Xaa-Pro dipeptidase (Pepd), Rattus norvegicus

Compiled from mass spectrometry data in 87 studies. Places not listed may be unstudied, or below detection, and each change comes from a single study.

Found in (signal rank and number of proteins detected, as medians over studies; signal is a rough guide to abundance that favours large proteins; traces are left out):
* intestinal fluid | rank 10 of 480 (1 study)
* NR8383 macrophages | rank 140 of 1300 (1 study)
* kidney | rank 250 of 4000 (6 studies, 190 to 320)
* NR8383 cells | rank 340 of 3700 (2 studies, 160 to 520)
* cerebrospinal fluid | rank 200 of 990 (1 study)
* thymus | rank 470 of 3800 (1 study)
* kidney tubules | rank 640 of 5900 (1 study)
* Sertoli cells | rank 640 of 4400 (1 study)
* PC12 cells | rank 680 of 3600 (3 studies, 540 to 960)
* glomerulus | rank 940 of 6200 (1 study)
* trigeminal ganglion | rank 880 of 4800 (1 study)
* skeletal muscle | rank 660 of 2600 (2 studies, 590 to 720)
* spermatocytes | rank 880 of 4300 (1 study)
* submandibular gland | rank 910 of 4700 (1 study)
* spermatids | rank 880 of 4200 (1 study)
* spleen | rank 720 of 2600 (1 study)
* lung | rank 1100 of 5100 (3 studies, 910 to 1500)
* cultured neuronal cells | rank 1200 of 6300 (1 study)
* colon | rank 660 of 1800 (1 study)
* urine | rank 740 of 1900 (1 study)
* nucleus accumbens | rank 1400 of 5900 (2 studies, 1300 to 1400)
* testis | rank 980 of 3000 (4 studies, 870 to 1000)
* cochlea | rank 810 of 2000 (1 study)
* heart | rank 1200 of 4200 (9 studies, middle half 1100 to 1500)
* hippocampus | rank 1200 of 4600 (8 studies, middle half 1100 to 1500)
* frontal cortex | rank 1400 of 5800 (2 studies, 590 to 2200)
* brain | rank 1100 of 3200 (9 studies, middle half 910 to 1100)
* ovary | rank 950 of 2400 (1 study)
* plantaris muscle | rank 660 of 1100 (1 study)
* C6 cells | rank 720 of 1300 (1 study)
* medial amygdala | rank 1300 of 4500 (1 study)
* spinal cord | rank 1500 of 5500 (4 studies, 760 to 3900)
* heart left ventricle | rank 1200 of 3400 (3 studies, 1200 to 1900)
* liver | rank 1200 of 3300 (13 studies, middle half 1100 to 1300)
* neocortex | rank 1300 of 3300 (1 study)
* muscle | rank 870 of 1400 (1 study)
* RCS cells | rank 1300 of 3400 (1 study)
* lateral septum | rank 1400 of 3800 (1 study)
* INS-1 832/13 cells | rank 1300 of 3200 (1 study)
* visual cortex | rank 1000 of 1900 (1 study)
* heart primordium | rank 2100 of 7200 (1 study)
* cardiomyocyte-neuron co-culture | rank 1200 of 2500 (1 study)
* primitive heart tube | rank 2100 of 7100 (1 study)
* prostate | rank 1600 of 3900 (1 study)
* cardiomyocytes | rank 1800 of 4200 (2 studies, 1700 to 1800)
* astrocytes | rank 1600 of 3700 (1 study)
* cortical neurons | rank 1600 of 3300 (2 studies, 1200 to 2000)
* INS-1E cells | rank 1400 of 2500 (1 study)
* cardiac fibroblasts | rank 1500 of 2800 (1 study)
* medial prefrontal cortex | rank 2000 of 4500 (1 study)
* cerebral cortex | rank 1800 of 3900 (1 study)
* cerebellum molecular layer | rank 2100 of 5100 (1 study)
* bone marrow mesenchymal stromal cells | rank 2600 of 7300 (1 study)
* cerebellar white matter | rank 2500 of 4900 (1 study)
* neurointermediate lobe of pituitary | rank 3100 of 7400 (2 studies, 2500 to 3700)
* INS-1 cells | rank 2600 of 5000 (1 study)
* right atrium | rank 3000 of 5700 (1 study)
* right ventricle | rank 2900 of 5300 (1 study)
* left atrium | rank 3100 of 5600 (1 study)
* left ventricle | rank 3200 of 5400 (1 study)

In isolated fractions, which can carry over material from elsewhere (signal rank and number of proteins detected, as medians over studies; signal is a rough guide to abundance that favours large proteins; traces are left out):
* juxtamedullary renal cortex, depleted of abundant proteins | rank 130 of 1500 (1 study)
* outer renal cortex, depleted of abundant proteins | rank 140 of 1500 (1 study)
* PC12 cells, culture medium | rank 470 of 1900 (1 study)
* cultured neuronal cells, culture medium | rank 740 of 2900 (1 study)

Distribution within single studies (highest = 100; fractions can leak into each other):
* kidney 100, skeletal muscle 21, spleen 21, brain 16, down to liver 9
* kidney 100, skeletal muscle 22, testis 12, lung 12
* kidney 100, testis 22, brain 22, liver 15

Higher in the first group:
* hypoxia-ischemia with placebo vs sham surgery — right brain hemisphere of postnatal day 7 Wistar rat pups — 1.5× (n=12)
* 7-day myotubes vs undifferentiated myoblasts — membrane-enriched fraction of rat L6 myoblast cell line differentiated into myotubes — 1.6× (n=3)

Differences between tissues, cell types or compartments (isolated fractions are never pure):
* cytoplasm vs total lysate — Rattus norvegicus INS-1E cells — 2.9× higher (n=3)
* kidney vs lung — Rattus norvegicus — 9.4× higher (n=8, technical repeats)
* kidney vs liver — Rattus norvegicus — 6.2× higher (n=3)
* tubules vs glomeruli, after ex vivo perifusion — Rattus norvegicus — 2.1× higher (n=3)
* lung vs kidney — Rattus norvegicus — 9× lower (n=4)
* skeletal muscle vs heart — Rattus norvegicus — 2.5× higher (n=8, technical repeats)
* leg muscle vs kidney — Rattus norvegicus — 4.2× lower (n=4)
* testis vs kidney — Rattus norvegicus — 8.3× lower (n=4)
* testis vs liver — Rattus norvegicus — 1.5× higher (n=3)